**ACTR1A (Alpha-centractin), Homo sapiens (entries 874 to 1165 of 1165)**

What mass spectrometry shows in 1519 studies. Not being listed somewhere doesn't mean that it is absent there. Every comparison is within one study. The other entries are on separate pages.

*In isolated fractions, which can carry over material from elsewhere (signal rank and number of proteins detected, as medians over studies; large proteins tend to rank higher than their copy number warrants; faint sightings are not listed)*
KE-37 cells, centrosomes; no. 220 of 3000 (1 study)
fetal cortex cerebroids, soluble ECM fraction; no. 220 of 2800 (1 study)
fetal cortex cerebroids, cellular CHAPS-soluble fraction; no. 220 of 2700 (1 study)
retina, extracellular vesicles; no. 150 of 1300 (1 study)
Jurkat cells, extracellular vesicles; no. 240 of 3100 (2 studies, 87 to 390)
virions (Human betaherpesvirus 5 with Homo sapiens); no. 210 of 2300 (2 studies, 170 to 240)
trophectoderm stem cells, extracellular vesicles; no. 220 of 2300 (1 study)
spinal cord, synaptoneurosomes; no. 340 of 5500 (1 study)
MHCC97L cells, extracellular vesicles; no. 170 of 1500 (1 study)
red blood cells, membranes; no. 150 of 1100 (1 study)
vascular smooth muscle cells, extracellular vesicles; no. 290 of 3900 (1 study)
iPSC-derived cortical neurons, insoluble fraction; no. 280 of 3200 (1 study)
iPSC-derived motor neurons, synaptosomes; no. 280 of 3300 (1 study)
primary NK cells, extracellular vesicles; no. 210 of 1700 (1 study)
fibroblasts, cytosol; no. 400 of 6100 (1 study)
MDA-MB-231 cells, sheddome supernatant; no. 230 of 2100 (1 study)
MHCCLM3 cells, extracellular vesicles; no. 200 of 1500 (1 study)
fibroblasts, cytosol (Homo sapiens with Murine respirovirus); no. 420 of 5900 (1 study)
HUVEC, extracellular matrix deposit; no. 230 of 1700 (1 study)
HEK293 cells, cytosol; no. 260 of 2200 (2 studies, 190 to 330)
PC-3 cells, extracellular vesicles; no. 340 of 3600 (1 study)
virions (Zaire ebolavirus with Homo sapiens); no. 350 of 3300 (1 study)
IMR-90 cells, insoluble fraction; no. 510 of 7300 (1 study)
engineered vascular tissue, ECM-enriched extract (guanidine); no. 550 of 7800 (1 study)
HUVEC, culture medium; no. 350 of 3100 (1 study)
MIHA cells, extracellular vesicles; no. 270 of 1800 (1 study)
SH-SY5Y cells, extracellular neuromelanin-like granules; no. 280 of 1900 (1 study)
angular gyrus, Sarkosyl-soluble fraction; no. 420 of 4000 (1 study)
cerebral cortex, microvessels; no. 530 of 6100 (1 study)
MT-2 cells, culture medium (Homo sapiens with human T-lymphotropic virus 1); no. 200 of 830 (1 study)
cerebral cortex, synaptoneurosomes; no. 500 of 5400 (1 study)
LNCaP cells, extracellular vesicles; no. 430 of 3800 (1 study)
breast fibroblasts, extracellular vesicles; no. 240 of 1100 (1 study)
Expi293F cells, extracellular vesicles; no. 370 of 2900 (1 study)
trophectoderm stem cells, nanovesicles; no. 320 of 2100 (1 study)
cerebral cortex, insoluble fraction; no. 250 of 1200 (1 study)
MDA-MB-231 cells, nucleus; no. 500 of 4600 (1 study)
white matter, extracellular vesicles; no. 440 of 3500 (1 study)
HEK293T cells, extracellular vesicles; no. 350 of 2100 (3 studies, 320 to 1200)
brain microvascular endothelial cells, extracellular vesicles (Homo sapiens with Escherichia coli); no. 260 of 1200 (1 study)
HEK293F cells, cytoplasm; no. 590 of 5700 (1 study)
keratinocytes, integrin adhesion complexes; no. 300 of 1500 (1 study)
BEAS-2B cells, cytoplasm; no. 490 of 3800 (1 study)
MDA-MB-231 cells, cytosol; no. 520 of 4200 (1 study)
iPSC-derived astrocytes, extracellular vesicles; no. 500 of 3600 (1 study)
apoptotic bodies, extracellular vesicles; no. 400 of 2200 (1 study)
blood plasma, extracellular vesicles; no. 430 of 2700 (2 studies, 330 to 540)
BEAS-2B cells, nucleus; no. 520 of 3600 (1 study)
NCI-H2081 cells, culture medium; no. 330 of 1400 (1 study)
kidney organoids, cellular fraction; no. 560 of 4100 (1 study)
foreskin fibroblasts, cytoplasm; no. 680 of 5900 (1 study)
rhabdomyosarcoma cells, membranes; no. 590 of 4500 (1 study)
fetal cortex cerebroids, insoluble extracellular matrix fraction; no. 450 of 2500 (1 study)
bronchial epithelial cells, mucus; no. 570 of 4000 (1 study)
IMR-90 cells, lysosomes; no. 330 of 1300 (1 study)
seminal plasma, extracellular vesicles; no. 430 of 2200 (1 study)
HEK293F cells, cytosol; no. 500 of 2900 (1 study)
iPSC-derived astrocytes, extracellular vesicles (Homo sapiens with JC polyomavirus); no. 560 of 3600 (1 study)
HCT116 cells, cytoplasm; no. 510 of 3000 (2 studies, 490 to 520)
engineered vascular tissue, soluble extract; no. 840 of 8100 (1 study)
HEK293 cells, nucleoplasm; no. 600 of 4000 (1 study)
U2OS cells, mitochondrial membranes; no. 580 of 3600 (1 study)
nasal epithelial cells, mucus; no. 610 of 4000 (1 study)
HBEC34-KT cells, culture medium; no. 360 of 1400 (1 study)
NGP cells, plasma membrane; no. 720 of 5500 (1 study)
AC16 cells, extracellular vesicles; no. 440 of 2000 (1 study)
THP-1 cells, culture medium; no. 440 of 2000 (1 study)
frontal cortex, aggregate-depleted supernatant; no. 390 of 1500 (1 study)
cerebral cortex, sarkosyl-insoluble fraction; no. 430 of 1800 (1 study)
HEK293T cells, FUS droplets; no. 490 of 2400 (1 study)
substantia nigra, neuromelanin granules; no. 420 of 1800 (1 study)
pancreatic stellate cells, culture medium; no. 460 of 2100 (1 study)
BLaER1 cells, chromatin; no. 700 of 4800 (1 study)
IMR-5 cells, plasma membrane; no. 690 of 4500 (1 study)
AGS cells, extracellular vesicles; no. 390 of 1400 (1 study)
MDA-MB-231 cells, extracellular vesicles; no. 470 of 2000 (2 studies, 360 to 580)
brain microvascular endothelial cells, extracellular vesicles; no. 410 of 1500 (3 studies, 320 to 600)
kidney organoids, extracellular matrix; no. 640 of 3500 (1 study)
IMR-90 cells, soluble fraction; no. 900 of 7100 (1 study)
MIA PaCa-2 cells, membranes; no. 520 of 2300 (1 study)
NBL-S cells, plasma membrane; no. 760 of 4800 (1 study)
Kelly cells, plasma membrane; no. 650 of 3400 (1 study)
pancreatic cancer cell lines, cell surface; no. 670 of 3600 (1 study)
HT-1197 cells, amyloid fraction; no. 440 of 1500 (1 study)
RL95-2 cells, extracellular vesicles; no. 430 of 1400 (1 study)
naive pluripotent stem cells, chromatin; no. 860 of 5600 (1 study)
neutrophils, cytosol; no. 450 of 1500 (1 study)
NLF cells, plasma membrane; no. 760 of 4300 (1 study)
neuroblastoma xenograft, plasma membrane; no. 770 of 4400 (1 study)
iPSC-derived cardiac fibroblast matrix, decellularized extracellular matrix; no. 880 of 5700 (1 study)
pancreatic ductal adenocarcinoma cells, secretome; no. 660 of 3100 (1 study)
HEK293 cells, culture medium; no. 600 of 2500 (1 study)
ASC52telo cells, extracellular vesicles; no. 730 of 3700 (1 study)
HIPEC cells, extracellular vesicles (Homo sapiens with Human betaherpesvirus 5); no. 580 of 2300 (1 study)
HIPEC cells, extracellular vesicles; no. 590 of 2200 (1 study)
brain, sarkosyl-insoluble fraction; no. 620 of 2500 (1 study)
HAP1 cells, nucleus; no. 620 of 2400 (1 study)
C-33 A cells, cytoplasm; no. 600 of 2300 (1 study)
fibroblasts, organelles (Homo sapiens with Murine respirovirus); no. 1000 of 6700 (1 study)
MDA-MB-231 cells, culture medium; no. 660 of 2700 (1 study)
MCF10A cells, extracellular vesicles; no. 580 of 2100 (1 study)
glioblastoma cells, mitochondria-associated membranes; no. 1100 of 7500 (1 study)
appendix, lysosome-enriched fraction; no. 600 of 2100 (1 study)
HEK293 cells, soluble fraction; no. 870 of 4300 (1 study)
H1299 cells, nuclear inclusions; no. 780 of 3300 (1 study)
glioblastoma cells, culture medium; no. 650 of 2300 (1 study)
MDA-MB-231 cells, membranes; no. 900 of 4300 (1 study)
PANC-1 cells, extracellular vesicles; no. 690 of 2500 (1 study)
LAPC-4 cells, extracellular vesicles; no. 1000 of 5600 (1 study)
EBV B lymphoblastoid cells, cell surface; no. 730 of 2700 (1 study)
MCF7 cells, extracellular vesicles; no. 720 of 2600 (1 study)
SH-SY5Y cells, plasma membrane; no. 950 of 4600 (1 study)
HEK293 cells, mitochondria; no. 1100 of 5600 (2 studies, 980 to 1100)
fibroblasts, organelles; no. 1200 of 6700 (1 study)
HEK293T cells, microsomes; no. 1100 of 6400 (1 study)
ARH-77 cells, cell surface; no. 710 of 2500 (1 study)
HCT116 cells, membranes; no. 800 of 3100 (2 studies, 680 to 910)
SK-N-BE(2)-C cells, plasma membrane; no. 1000 of 4900 (1 study)
fibroblasts, mitochondria-enriched membranes; no. 820 of 3100 (1 study)
ascites, extracellular vesicles; no. 810 of 2900 (1 study)
PANC-1 cells, culture medium; no. 800 of 2800 (1 study)
T128 cells, cell surface; no. 790 of 2800 (1 study)
U2OS cells, mitochondria-enriched membranes; no. 970 of 3900 (1 study)
retina, RIPA buffer extract; no. 1100 of 4600 (1 study)
umbilical vein endothelial cells, mitochondria; no. 840 of 2900 (1 study)
LS1034 cells, culture medium; no. 1200 of 5700 (1 study)
NB-EBC1 cells, plasma membrane; no. 1200 of 5000 (1 study)
HEK293F cells, nucleus; no. 1200 of 5100 (1 study)
HEK293T cells, REEP5-positive ER membrane vesicles; no. 1100 of 3700 (1 study)
K562 cells, lysosomal insoluble fraction; no. 1100 of 3600 (1 study)
K562 cells, lysosomes; no. 1100 of 3700 (1 study)
SW480 cells, culture medium; no. 1300 of 5100 (1 study)
fibroblasts, nucleus (Homo sapiens with Murine respirovirus); no. 1500 of 6600 (1 study)
fibroblasts, nucleus; no. 1500 of 6600 (1 study)
retina, lysis buffer extract; no. 1300 of 4400 (1 study)

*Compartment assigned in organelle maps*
cytoplasm; MRC-5 cells, fibroblasts
cytosol; NCI-H1975 cells, NCI-H2009 cells, NCI-H727 cells, THP-1 cells

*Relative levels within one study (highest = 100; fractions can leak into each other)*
MDA-MB-157 cells 100, SUM149PT cells 74, T47D cells 74, HCC1143 cells 72, down to HCC1419 cells 57
cortical neurons 100, neural progenitor cells 49, induced pluripotent stem cells 27
liver sinusoidal endothelial cells 100, hepatic stellate cells 91, Kupffer cells 83, hepatocytes 31
foreskin fibroblasts 100, embryoid bodies 58, induced pluripotent stem cells 44
RKO cells 100, HT-29 cells 57, induced pluripotent stem cells 50
foreskin fibroblasts 100, embryoid bodies 64, embryonic stem cells 54
EBV B lymphoblastoid cells cell surface 100, KOPN-8 cells cell surface 73, BV-173 cells cell surface 31, SEM cells cell surface 31, down to BEL-1 cells cell surface 22
EOL-1 cells 100, Kasumi-1 cells 99, UT-7 cells 82, U-937 cells 80, down to MM1 cells 36
COR-L24 cells 100, TT cells 73, KYSE-270 cells 33, SU.86.86 cells 21
foreskin fibroblasts 100, embryonic stem cells 41, 2102Ep cells 41
HFE cells 100, MKN cells 65, NUGC cells 49
HUVEC 100, iPSC-derived endothelial cells 93, induced pluripotent stem cells 25
fractions of trophectoderm stem cells: extracellular vesicles 100, whole 41, nanovesicles 40
RPE1 cells 100, U2OS cells 78, HEK293T cells 71, HCT116 cells 55
SNU-387 cells 100, HLE cells 95, HLF cells 80, PH5CH hepatocytes 62, down to HepG2 cells 32
NCI-H1975 cells 100, NCI-H2030 cells 89, SK-MEL-147 cells 79, MCF7 cells 77, down to K562 cells 48
Panc 10.05 cells 100, MIA PaCa-2 cells 83, PANC-1 cells 78, HPAC cells 73, down to AsPC-1 cells 45
SNU-387 cells 100, HLE cells 96, HLF cells 81, PH5CH cells 62, down to HepG2 cells 32
bone marrow reticulocytes 100, reticulocytes 31, red blood cells 28
fractions of neural stem cells: cytosol 100, whole 88, nucleus 44

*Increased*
human bone marrow reticulocytes vs human circulating reticulocytes isolated from peripheral blood; bone marrow (immature) reticulocytes vs circulating reticulocytes: 3.1-fold (n=4)
human BT-549 breast cancer cells vs human MCF-10A breast epithelial cells; BT-549 triple-negative breast cancer cells vs non-tumorigenic MCF-10A cells: 1.7-fold (n=9)
human Calu-3 cells; SARS-CoV-2 infection (24 h) vs mock: 1.4-fold (n=3)
human cerebral organoids derived from stem cells; day 43 vs day 0 of differentiation: 1.8-fold (n=4)
human cerebral organoids derived from stem cells; day 70 vs day 0 of differentiation: 2.1-fold (n=4)
human cerebral organoids derived from stem cells; day 120 vs day 0 of differentiation: 2.1-fold (n=4)
cortical neurons differentiated from human induced pluripotent stem cells vs neural progenitor cells differentiated from human induced pluripotent stem cells; neurons vs neural progenitor cells: 2-fold (n=6)
10-week cortical organoids differentiated from human induced pluripotent stem cells vs human induced pluripotent stem cells (UCLiOO017-A-1 line); cortical organoids (IDMA medium) vs undifferentiated iPSCs: 4.5-fold (n=3)
10-week cortical organoids differentiated from human induced pluripotent stem cells vs human induced pluripotent stem cells (UCLiOO017-A-1 line); cortical organoids (BrainPhys medium) vs undifferentiated iPSCs: 3.2-fold (n=3)
human HCC827 lung adenocarcinoma cells; gefitinib-resistant HCC827/GR vs parental HCC827: 1.8-fold (n=3)
human HCT116 colorectal cancer cells; CSC-enriched spheroids in serum-free 3D culture vs adherent parental cells in serum-containing medium: 2.4-fold (n=3)
human induced pluripotent stem cells undergoing hepatogenic differentiation; day 12 of hepatogenic differentiation vs day 0 undifferentiated: 2.4-fold (n=4)
human induced pluripotent stem cells undergoing hepatogenic differentiation; day 20 of HC3X differentiation vs day 0 undifferentiated: 1.8-fold (n=4)
human HT-29 colorectal adenocarcinoma cells; 25 µM mitragynine (24 h) vs DMSO vehicle: 1.7-fold (n=5)
human hiPSC-derived Ngn2-induced neurons vs human hiPSCs; Ngn2-induced neurons (18 days) vs hiPSCs: 4.3-fold (n=2)
human iPSC-derived NGN2-induced glutamatergic neurons; differentiation time point 10 vs time point 1: 2.5-fold (n=2)
H9 human embryonic stem cells differentiating into induced neurons by NGN2 induction; day 2 vs day 0 of neuronal differentiation: 1.5-fold (n=2)
H9 human embryonic stem cells differentiating into induced neurons by NGN2 induction; day 4 vs day 0 of neuronal differentiation: 1.6-fold (n=2)
H9 human embryonic stem cells differentiating into induced neurons by NGN2 induction; day 6 vs day 0 of neuronal differentiation: 1.8-fold (n=2)
H9 human embryonic stem cells differentiating into induced neurons by NGN2 induction; day 8 vs day 0 of neuronal differentiation: 2.4-fold (n=2); this study has 2 more such comparisons
human iPSC-derived NGN2-induced glial-free excitatory neurons (igNeurons) differentiated from iPSCs; 9 days of differentiation vs undifferentiated iPSCs: 5.3-fold (n=3)
human iPSC-derived NGN2-induced glial-free excitatory neurons (igNeurons) differentiated from iPSCs; day 40 neurons vs undifferentiated iPSCs: 5.5-fold (n=3)
human iPSC-derived cells carrying doxycycline-inducible NGN2, cultured feeder-free; day 7 of neuronal induction vs undifferentiated iPSCs: 4.1-fold (n=3)
human iPSC-derived cells carrying doxycycline-inducible NGN2, cultured feeder-free; day 14 of neuronal induction vs undifferentiated iPSCs: 3.4-fold (n=3)
human iPSC-derived cardiomyocytes; day 60 vs day 5 of maturation, wild type: 2.3-fold (n=3)
human iPSC-derived endothelial cells vs human induced pluripotent stem cells; iPSC-derived endothelial cells (day 21) vs undifferentiated iPSCs: 3.5-fold (n=3)
human induced pluripotent stem cells differentiated into keratinocytes in culture; day 17 of differentiation vs day 0: 2.1-fold (n=5)
human KOLF2.1J iPSCs differentiated into neurons in culture; day 3 of neuronal differentiation vs undifferentiated iPSCs: 1.8-fold (n=5)
human KOLF2.1J iPSCs differentiated into neurons in culture; day 7 of neuronal differentiation vs undifferentiated iPSCs: 3.2-fold (n=5)
human KOLF2.1J iPSCs differentiated into neurons in culture; day 10 of neuronal differentiation vs undifferentiated iPSCs: 4.2-fold (n=5)
human KOLF2.1J iPSCs differentiated into neurons in culture; day 14 of neuronal differentiation vs undifferentiated iPSCs: 4.3-fold (n=5); this study has 2 more such comparisons
human NGN3-inducible iPSC-derived neurons (NGN3m line) differentiated in culture; day 3 vs day 0 of doxycycline-induced NGN3 differentiation: 2.3-fold (n=3)
human NGN3-inducible iPSC-derived neurons (NGN3m line) differentiated in culture; day 5 vs day 0 of doxycycline-induced NGN3 differentiation: 4.3-fold (n=3)
human NGN3-inducible iPSC-derived neurons (NGN3m line) differentiated in culture; day 5 vs day 3 of doxycycline-induced NGN3 differentiation: 1.8-fold (n=3)
formalin-fixed paraffin-embedded kidney explant tissue from humans; diabetic kidney disease vs non-diseased kidney: 1.6-fold (n=5)
RIPA-soluble protein fraction of human liver tissue; severe alcohol-related hepatitis vs healthy liver: 1.5-fold (n=11)
human LUHMES cells differentiated towards neurons in culture; day 15 of differentiation vs day 0, wild type: 2.8-fold (n=3)
membrane proteins from human lung adenocarcinoma cell lines; CL1-5 cell line vs CL1-0 cell line: 2.5-fold (n=3)
human MCF10A cells; TGF-β1 (10 days) vs untreated: 1.5-fold (n=2)
human MDA-MB-231 breast cancer cells; palbociclib (7 days) vs DMSO, in serum-containing medium: 1.7-fold (n=2)
human MDA-MB-231 breast cancer cells; palbociclib (7 days) vs DMSO, serum-free medium for the last 24 h: 1.4-fold (n=3)
serum-free culture medium of human MDA-MB-231 breast cancer cells; palbociclib (7 days) vs DMSO: 1.3-fold (n=3)
human MDA-MB-231 breast cancer cells vs human MCF-10A breast epithelial cells; MDA-MB-231 triple-negative breast cancer cells vs non-tumorigenic MCF-10A cells: 1.6-fold (n=9)
neural progenitor cells differentiated from human induced pluripotent stem cells vs human induced pluripotent stem cells; neural progenitor cells vs pluripotent stem cells: 1.7-fold (n=6)
3D neural stem cell spheroids derived from human SBAD2 iPSCs by neural induction vs human SBAD2 induced pluripotent stem cells; day 21 neural stem cells vs day 0 iPSCs: 1.9-fold (n=5)
human high-grade serous ovarian cancer cells; BCL2 inhibitor (72 h) vs DMSO: 2.4-fold (n=3)
human high-grade serous ovarian cancer cells; MEK inhibitor (72 h) vs DMSO: 1.8-fold (n=3)
human ReNcell neural stem cells differentiated into neurons; day 18 vs day 0 of neuronal induction, 2D culture: 1.4-fold (n=2)
human RPE1 cells arrested in G1 with palbociclib; palbociclib alone (enlarged) vs palbociclib plus Torin1 for 6 days: 1.4-fold (n=3)
human VCaP prostate cancer cells after 2 days in hormone-deprived medium; 1 nM R1881 for 28 h vs DMSO: 1.5-fold (n=3)

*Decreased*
human 22Rv1 prostate cancer cells vs human RWPE-1 benign prostate epithelial cells; 22Rv1 prostate cancer cells vs benign RWPE-1 cells, both in MEM: 1.8-fold (n=3)
primary human brain astrocytes cultured from healthy cortical tissue; SARS-CoV-2 infection vs mock: 1.3-fold (n=3)
primary human brain astrocytes cultured from healthy cortical tissue; HIV-1 and SARS-CoV-2 co-infection vs mock: 1.5-fold (n=3)
primary B cells isolated from human peripheral blood and cultured; EBV infection (4 days) vs uninfected: 1.5-fold (n=3)
primary B cells isolated from human peripheral blood and cultured; EBV infection (7 days) vs uninfected: 1.5-fold (n=3)
primary B cells isolated from human peripheral blood and cultured; EBV infection (14 days) vs uninfected: 1.5-fold (n=3)
human bone marrow-derived mesenchymal stromal cells expanded in culture; adipogenic differentiation (14 days) vs undifferentiated: 2.2-fold (n=5)
human neocortex-derived neuroepithelial stem cell cultures; 90 days of differentiation vs undifferentiated stem cells: 12-fold (n=3)
human induced pluripotent stem cells 201B7 vs human dermal fibroblasts HDF1388 in culture; iPSC 201B7 vs parental dermal fibroblasts: 2-fold (n=3)
infrarenal abdominal aorta tissue from human adults; aneurysm tissue without thrombus vs control aorta: 1.7-fold (n=5)
human Ff-I01 iPSCs differentiated into hepatocyte-like cells in 2D culture; day 7 of differentiation vs day 0 iPSCs: 1.4-fold (n=3)
human Ff-I01 iPSCs differentiated into hepatocyte-like cells in 2D culture; day 11 of differentiation vs day 0 iPSCs: 1.4-fold (n=3)
human Ff-I01 iPSCs differentiated into hepatocyte-like cells in 2D culture; day 13 of differentiation vs day 0 iPSCs: 1.7-fold (n=3)
human Ff-I01 iPSCs differentiated into hepatocyte-like cells in 2D culture; day 17 of differentiation vs day 0 iPSCs: 3-fold (n=2)
human Ff-I01 iPSCs differentiated into hepatocyte-like cells in 2D culture; day 21 of differentiation vs day 0 iPSCs: 1.7-fold (n=3)
lysosomes isolated by Lyso-IP from human K562 CRISPRi cells (total lysosomal extract); ATP6V1E1 knockdown vs non-targeting control: 1.4-fold (n=3)
immortalized human KM155C25 skeletal muscle satellite cells; differentiation day 3 (72 h) vs proliferating myoblasts (day -1): 1.4-fold (n=3)
immortalized human KM155C25 skeletal muscle satellite cells; differentiation day 4 (96 h) vs proliferating myoblasts (day -1): 1.3-fold (n=3)
human LNCaP prostate cancer cells vs human RWPE-1 benign prostate epithelial cells; LNCaP prostate cancer cells vs benign RWPE-1 cells, both in MEM: 1.9-fold (n=3)
human neuroblastoma cells; CREB knockdown vs control: 5.7-fold (n=3)
human PaTu-8902 pancreatic cancer cells; 500 nM brequinar (7 days) vs DMSO: 1.3-fold (n=3)
human PaTu-8902 pancreatic cancer cells; 5 uM brequinar (7 days) vs DMSO: 1.3-fold (n=3)
prostate tissue from men after radical prostatectomy; prostate cancer (all five grades pooled) vs benign prostatic hyperplasia: 1.6-fold (n=5)
patient-derived SU-DIPGXIII diffuse midline glioma cells; FB23-2 (8 µM, 24 h) vs DMSO: 1.5-fold (n=3)

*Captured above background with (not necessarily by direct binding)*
RIME pull-downs from human 42D enzalutamide-resistant prostate cancer cells; ARNTL pull-down vs IgG, enzalutamide-resistant 42D cells: 2.5-fold (n=4)
streptavidin pull-downs of biotinylated proteins from human cells expressing APEX constructs; APEX-KCNK3 pull-down vs YFP or empty-vector control: quantified only in APEX-KCNK3 (n=3)
Sid-bait resin pull-downs from human cultured cells; Sid bait pull-down vs resin without bait, untreated cells: 3.6-fold (n=3)
Sid-bait resin pull-downs from human cultured cells; Sid bait pull-down vs resin without bait, monensin-treated cells: 4.6-fold (n=3)
streptavidin pull-downs from human cells expressing miniTurbo-OPTN-GFP; biotin labeling vs no biotin, both after bafilomycin A1 pretreatment: 6.8-fold (n=4)
immunoprecipitates from DSP-crosslinked human HCT116 cells; anti-Protrudin immunoprecipitation vs no-antibody control: 6.7-fold (n=3)
anti-FLAG pull-downs from human HEK293 cells stably expressing FLAG-HA-tagged proteins; KAT6A WH1 KQ-AA mutant pull-down vs GFP alone: 2.3-fold (n=3)
streptavidin pull-downs of biotinylated proteins from human HEK293 cells; APEX2-CFTR WT pull-down vs non-transfected cells: quantified only in APEX2-CFTR WT (n=3)
APEX2 proximity-labelling streptavidin pull-downs from human HEK293 Flp-In T-REx cells; APEX2-ULK1 vs APEX2 alone, both with non-targeting siRNA: 3.7-fold (n=3)
anti-HA immunoprecipitates from human HEK293 Flp-In T-REx FAM136A knockout cells grown on glucose; HA-CCDC127 pull-down vs mock, both in FAM136A knockout cells: quantified only in HA-CCDC127 (n=4)
pull-downs of SFB-tagged proteins from human HEK293T cells; SFB-FAM134B pull-down vs SFB-empty pull-down, both with non-targeting siRNA: 2.5-fold (n=3)
Strep-Tactin pull-downs from human HEK293T cells; AKAP2 pull-down vs empty vector pull-down: 5.8-fold (n=3)
immunoprecipitates from human induced pluripotent stem cells; anti-G9a pull-down vs control IgG pull-down: 2.9-fold (n=3, technical repeats)
human L3.6pl pancreatic cancer cells; 3D spheroids (tumor-initiating cell enriched) vs 2D culture: 1.3-fold (n=2)
RIME pull-downs from human LNCaP prostate cancer cells; ARNTL pull-down vs IgG, cells in FBS: 2.4-fold (n=4)
RIME pull-downs from human LNCaP prostate cancer cells; ARNTL pull-down vs IgG, cells treated with enzalutamide for 48 h: 2.3-fold (n=4)
streptavidin pull-downs from human NB4 promyelocytic leukemia cells differentiated with ATRA for 7 days; BirA-KINDLIN3 vs wild type, both with biotin: 11-fold (n=3)
streptavidin pull-downs from human NB4 promyelocytic leukemia cells differentiated with ATRA for 7 days; BirA-KINDLIN3 vs wild type, both without added biotin: 9.2-fold (n=3)
KMT2A-rearranged B-cell precursor acute lymphoblastic leukemia patient-derived xenograft cells isolated from spleens of NSG mice; surface biotinylation pull-down vs non-biotinylated control: quantified only in Biotinylated (n=11)
StrepTactin pull-downs from in vitro translation reactions in rabbit reticulocyte lysate; TwinStrep-CCT7 pull-down vs mock translation: quantified only in CCT7 bait (n=3)
StrepTactin pull-downs from in vitro translation reactions in rabbit reticulocyte lysate; TwinStrep-CCT7 vs 3xFLAG-CCT7, StrepTactin pull-downs: quantified only in CCT7 bait (n=3)
biotin-azide Neutravidin pull-downs of photo-crosslinked probe-labelled proteins from human SJSA-1 cells; OP-1 probe (10 µM) vs null probe (20 µM): quantified only in OP-1 probe (n=4)
APEX2 proximity-labelling streptavidin pull-downs from human U2OS Flp-In T-REx cells expressing mitochondria-anchored FRB-FIS1; APEX2-ULK1 wild type vs APEX2 alone, both tethered to mitochondria: 3.5-fold (n=3)

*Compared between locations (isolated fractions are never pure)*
Homo sapiens; embryonal carcinoma cells vs foreskin fibroblasts: 2.2-fold lower (n=3)
archival FFPE triple-negative breast cancer tissue, laser-microdissected cellular neighborhoods; immune-enriched vs tumor-enriched cellular neighborhood: 1.5-fold higher (n=4)
Homo sapiens; cancer-associated fibroblasts vs cancer cell lines: 2-fold higher (n=3)
Homo sapiens cardiac progenitor cells extracellular vesicles; P1 subpopulation vs unfractionated bulk sEVs: 1.6-fold lower (n=4)
small extracellular vesicles from human cardiac progenitor cell cultures, SEC-separated; P3 vs P2 subpopulation: 1.9-fold higher (n=4)
Homo sapiens CD4+ T cells; nucleus vs cytosol, resting cells: 2.7-fold lower (n=3)
Homo sapiens CD4+ T cells; membrane/organelle fraction vs cytosol, resting cells: 3.2-fold lower (n=3)
cortical brain tissue of healthy adult humans; isolated cerebral vessels vs bulk cortical tissue: 3-fold lower (n=4)
Homo sapiens cultured cells; nucleus vs cytoplasm in mock-infected cells: 3.7-fold lower (n=4)
conditioned medium of human DiFi colorectal cancer cells; supermeres vs extracellular vesicle pellet, 2D culture: 2.6-fold lower (n=3)
conditioned medium of human DiFi colorectal cancer cells; supermeres vs extracellular vesicle pellet, 3D culture: 6.3-fold lower (n=3)
Homo sapiens; embryonic stem cells vs foreskin fibroblasts: 2.4-fold lower (n=3)
Homo sapiens; fibroblasts vs embryonic stem cells: 2.3-fold higher (n=3)
Homo sapiens; fibroblasts vs iPSCs: 2.3-fold higher (n=3)
Homo sapiens; foreskin fibroblasts vs H9 embryonic stem cells: 1.9-fold higher (n=3)
Homo sapiens; foreskin fibroblasts vs HS980 embryonic stem cells: 1.6-fold higher (n=3)
Homo sapiens foreskin fibroblasts; nuclear vs cytoplasmic fraction, mock-infected: 3.8-fold lower (n=3)
Homo sapiens HEK293F cells; nuclear fraction vs cytoplasmic fraction: 2.2-fold lower (n=4)
Homo sapiens; hepatic stellate cells vs hepatocytes: 2.8-fold higher (n=3)
Homo sapiens; HepG2 cells vs PH5CH hepatocytes: 2-fold lower (n=3)
Homo sapiens; HUVECs vs iPSCs: 4-fold higher (n=3)
Homo sapiens iPSC-derived cortical neurons; neurites vs somata, wild-type ZNF804A: 1.7-fold higher (n=5)
extracellular vesicles from conditioned medium of human Jurkat cells; 100,000 g pellet vs 10,000 g pellet: 1.8-fold lower (n=3)
Homo sapiens; liver sinusoidal endothelial cells vs hepatocytes: 2.9-fold higher (n=3)
extracellular vesicles from human MDA-MB-231 breast cancer cells; MoVes vs small EVs: 1.9-fold lower (n=3)
human neural stem cells; nucleus vs whole cell input: 2-fold lower (n=4)
human neural stem cells; nucleus vs cytosol: 2.3-fold lower (n=4)
Homo sapiens; stroma vs tumor epithelium: 1.6-fold higher (n=15)
Homo sapiens; PC3 vs 22RV1 cells, both vehicle controls in full medium: 1.7-fold higher (n=2)
Homo sapiens; RKO cells vs iPSCs: 2-fold higher (n=3)
Homo sapiens; skull vs pelvis: 1.8-fold lower (n=15)
human SW480 colorectal cancer cells; small extracellular vesicles vs cell lysate: 1.6-fold higher (n=3)
human SW480 colorectal cancer cells; small membrane-bound remnants vs cell lysate: 2-fold higher (n=3)
human SW620 colorectal cancer cells; small extracellular vesicles vs cell lysate: 2-fold higher (n=3)
human SW620 colorectal cancer cells; large extracellular vesicles vs cell lysate: 1.8-fold higher (n=3)
human SW620 colorectal cancer cells; small membrane-bound remnants vs cell lysate: 2.7-fold higher (n=3)
Homo sapiens trophectoderm stem cells; extracellular vesicles vs whole cell lysate: 2.6-fold higher (n=6)

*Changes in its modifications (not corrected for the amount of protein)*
S3 phosphorylation (P61163): human ML-1 cells; 10% serum (10 min) vs untreated: 3.7-fold lower (n=4)